**Cd1d1 – Antigen-presenting glycoprotein CD1d1, Mus musculus**

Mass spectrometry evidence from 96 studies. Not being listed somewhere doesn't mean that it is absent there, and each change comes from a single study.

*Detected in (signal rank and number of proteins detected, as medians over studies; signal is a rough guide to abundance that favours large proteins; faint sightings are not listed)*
- gonadal white adipocytes	no. 1100 of 7600 (1 study)
- epididymal white adipose tissue	no. 1100 of 6700 (2 studies, 540 to 1700)
- visceral adipose tissue	no. 1200 of 6300 (2 studies, 640 to 1800)
- hepatocytes	no. 1300 of 5300 (4 studies, 550 to 2000)
- subcutaneous adipose tissue	no. 1600 of 6200 (2 studies, 880 to 2300)
- brown adipose tissue	no. 1700 of 5300 (6 studies, 1100 to 2000)
- adipose tissue	no. 2000 of 6500 (1 study)
- liver	no. 1900 of 5400 (49 studies, middle half 1600 to 2400)
- primary hepatocytes	no. 1900 of 4900 (2 studies, 1200 to 2500)
- gonadal adipose tissue	no. 2200 of 6400 (1 study)
- spinal cord macrophages	no. 2700 of 8400 (1 study)
- Hoxb8-FL cells	no. 1600 of 2600 (1 study)
- kidney glomerulus	no. 3000 of 8800 (1 study)
- subcutaneous white adipose tissue	no. 2600 of 6100 (3 studies, 2200 to 2700)
- small intestine	no. 2900 of 6900 (1 study)
- spleen B cells	no. 3000 of 5900 (2 studies, 2800 to 3300)
- pancreatic epithelial cells	no. 2900 of 5400 (1 study)
- NSC-34 cells	no. 3200 of 6300 (1 study)
- spleen	no. 3700 of 8300 (5 studies, 2700 to 6100)
- thymus	no. 3700 of 7900 (2 studies, 3600 to 3900)
- blood myeloid cells	no. 3500 of 6000 (1 study)
- microglia	no. 4600 of 8500 (2 studies, 4400 to 4700)
- lung	no. 4600 of 8200 (4 studies, 3400 to 4800)
- kidney	no. 5100 of 8700 (2 studies, 3700 to 6600)
- hippocampal neurons	no. 5400 of 8000 (1 study)
- fibroblasts	no. 5500 of 7900 (1 study)
- mammary xenograft tumor (Homo sapiens with Mus musculus)	no. 5700 of 8100 (1 study)
- brain	no. 7200 of 11000 (1 study)

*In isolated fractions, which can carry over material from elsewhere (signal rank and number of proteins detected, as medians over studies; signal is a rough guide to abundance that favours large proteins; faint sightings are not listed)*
- embryonic fibroblasts, cell surface	no. 150 of 570 (1 study)
- liver, cytoplasm	no. 1500 of 6600 (1 study)
- gonadal white adipocytes, culture medium	no. 1700 of 6900 (1 study)

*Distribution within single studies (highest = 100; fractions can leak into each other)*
- liver 100, brain 8, kidney 6
- liver 100, kidney 22, brain 17
- gonadal adipose tissue 100, subcutaneous white adipose tissue 73, liver 52, spleen 38, down to bone marrow 32

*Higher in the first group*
- MYCi361 vs untreated, both activated [primary B cells from mouse lymph nodes]: 2.5-fold (n=3)
- Emc3 knockout vs floxed control [brown adipose tissue of mice]: 2.1-fold (n=3)
- wild-type C. rodentium-attached cells (6 dpi) vs uninfected [EpCAM+ colonic epithelial cells sorted from distal colon of C57BL/6 mice]: 3-fold (n=3)
- CRM12 C. rodentium-attached cells (6 dpi) vs uninfected [EpCAM+ colonic epithelial cells sorted from distal colon of C57BL/6 mice]: 2.4-fold (n=3)
- CYLD-deficient vs wild-type, day 3 of reprogramming [mouse embryonic fibroblasts and early iPSC colonies during reprogramming with Yamanaka factors]: quantified only in KO day 3 (n=3)
- high-fat diet-induced obesity vs chow-fed control [inguinal white adipose tissue of adult male C57BL/6J mice]: 3.2-fold (n=5)
- Slc6a6 (TauT) knockout vs wild type [Lin-negative leukemia stem cells sorted from spleens of leukemic mice]: 1.7-fold (n=5)
- 4 weeks vs 1 week of age [liver of C57BL/6J mice]: 2.4-fold (n=10)
- postnatal day 5 vs day 2 [oocytes isolated from mouse ovaries]: quantified only in P5 (n=6)
- 4 weeks vs 1 week of age [spleen of C57BL/6J mice]: 2.6-fold (n=10)

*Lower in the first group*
- activated vs naive [primary B cells from mouse lymph nodes]: 6.7-fold (n=3)
- LPS and IL-4 (24 h) vs naive [CD19+ B cells sorted from lymph nodes of adult C57BL/6 mice]: 3.1-fold (n=3)
- TLR9 ligand added vs none, in wild-type B cells stimulated with anti-IgM and anti-CD40 [splenic CD23+ B cells from mice, purified and stimulated in vitro]: 2.1-fold (n=4)
- TLR9 ligand added vs none, in Rock1 knockout B cells stimulated with anti-IgM and anti-CD40 [splenic CD23+ B cells from mice, purified and stimulated in vitro]: 2-fold (n=4)
- anti-CD40 + IL-4 (40 h) vs naive [B cells purified from lymph nodes of adult C57BL/6 mice]: 12-fold (n=3)
- anti-IgM (40 h) vs naive [B cells purified from lymph nodes of adult C57BL/6 mice]: 3.3-fold (n=3)
- anti-IgM + anti-CD40 (40 h) vs naive [B cells purified from lymph nodes of adult C57BL/6 mice]: 4.6-fold (n=3)
- anti-IgM + anti-CD40 + IL-4 (40 h) vs naive [B cells purified from lymph nodes of adult C57BL/6 mice]: 22-fold (n=3)
- anti-IgM + IL-4 (40 h) vs naive [B cells purified from lymph nodes of adult C57BL/6 mice]: 33-fold (n=3)
- high-fat diet vs normal chow diet [interscapular brown adipose tissue of mice]: 1.7-fold (n=4)
- FOXK1 overexpression vs empty vector, non-stimulated [primary CD4+ T cells from mice transduced with a Foxk1 vector vs primary CD4+ T cells from mice transduced with an empty vector]: 1.6-fold (n=4)
- FOXK1 overexpression vs empty vector, both activated with CD3/CD28 for 48 h [primary CD4+ T cells from mice transduced with a Foxk1 vector vs primary CD4+ T cells from mice transduced with an empty vector]: 1.6-fold (n=4)
- CD3/CD28 stimulation for 48 h vs not stimulated, Foxk1 knockout [CD8+ T cells from wild-type mice]: 3.8-fold (n=4)
- 8 weeks high-fat diet vs 8 weeks regular chow [epididymal visceral white adipose tissue of mice]: 6.6-fold (n=5)
- 4 weeks high-fat diet then 4 weeks chow vs 8 weeks regular chow [epididymal visceral white adipose tissue of mice]: 10-fold (n=5)
- medium from Atg7 knockout adipocytes vs medium from wild type adipocytes, both on high-fat diet [medium conditioned for 24 h by gonadal white adipose tissue adipocytes from high-fat-diet-fed mice]: 3.7-fold (n=4)
- DEN-induced tumor vs saline-treated liver [mitochondria isolated from liver of adult C3H/HeJ mice]: 3-fold (n=8)
- DEN-induced tumor vs nontumor tissue of DEN-treated mice [mitochondria isolated from liver of adult C3H/HeJ mice]: 2.4-fold (n=9)
- Apc/Smad4 intestinal cancer cachexia vs wild-type littermates, females [liver of C57BL/6N-background mice]: 2.1-fold (n=2)
- SEKI melanoma xenograft cachexia vs tumour-free controls, females [liver of BALB/c nude mice]: 2-fold (n=2)
- CDAHFD vs regular chow [liver of mice]: 1.6-fold (n=6)
- CGI-58 ASO vs control ASO, both on CDAHFD [liver of mice fed a choline-deficient, L-amino acid-defined, high-fat diet]: 1.7-fold (n=6)
- Western diet with sugar water vs low-fat control diet [liver of adult male B6129SF1/J mice]: 14-fold (n=10)
- liver-specific Lonp1 knockout vs wild type [liver of mice]: 2.5-fold (n=3)
- fast food-mimicking diet vs low-fat diet, both at 22 °C for 24 weeks [liver of adult male mice]: 1.6-fold (n=6)
- 4F mini-oocytes (day 21) vs in vivo fully grown oocytes [oocyte-like cells (mini-oocytes) induced in culture from mouse embryonic stem cells vs fully grown oocytes collected from ovaries of mice]: quantified only in In vivo oocytes (n=3)
- 8F mini-oocytes (day 21) vs in vivo fully grown oocytes [oocyte-like cells (mini-oocytes) induced in culture from mouse embryonic stem cells vs fully grown oocytes collected from ovaries of mice]: quantified only in In vivo oocytes (n=3)
- 24 h 2D culture of primary hepatocytes vs whole liver [primary hepatocytes isolated from liver of adult male C57BL/6NTac mice and 2D-cultured vs liver of adult male C57BL/6NTac mice]: 2.1-fold (n=8)

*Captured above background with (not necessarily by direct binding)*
- LysoTag lysosome IP vs mock IP, wild-type VPS35 [anti-HA pull-downs from immortalized mouse embryonic fibroblasts]: quantified only in WT lysosome IP (n=6)
- LysoTag lysosome IP vs mock IP, VPS35 D620N [anti-HA pull-downs from immortalized mouse embryonic fibroblasts]: quantified only in D620N lysosome IP (n=6)
- LysoTag (L+) lysosome IP vs control (L-) IP [lysosome immunoprecipitates from liver of adult mice]: 42-fold (n=3)
- TMEM192-3xHA anti-HA LysoIP vs untagged background, cells without human APOE [anti-HA lysosome immunoprecipitates from mouse Neuro-2a neuroblastoma cells]: 14000-fold (n=3)

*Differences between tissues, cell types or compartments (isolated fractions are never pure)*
- cTECs vs mTECs [Mus musculus]: 1.6-fold lower (n=3)
- kidney vs liver, ZT7 [Mus musculus nuclear extract]: quantified only in Liver ZT7 (n=3)
- kidney vs liver, ZT10 [Mus musculus nuclear extract]: quantified only in Liver ZT10 (n=3)
- liver vs brain [Mus musculus]: 12-fold higher (n=2)
- liver vs brain [Mus musculus]: 5.8-fold higher (n=2)
- lung vs liver, ZT7 [Mus musculus nuclear extract]: 2.5-fold lower (n=3)
- lung vs liver, ZT10 [Mus musculus nuclear extract]: 5.4-fold lower (n=3)
- pDC vs cDC1 [Mus musculus]: 3.1-fold lower (n=4)
- exosomes vs parental cell lysate [Mus musculus T-cell blasts]: quantified only in CD4 exosomes (n=3)
- TIS vs parental cell lysate [Mus musculus T-cell blasts]: quantified only in CD8 TIS (n=3)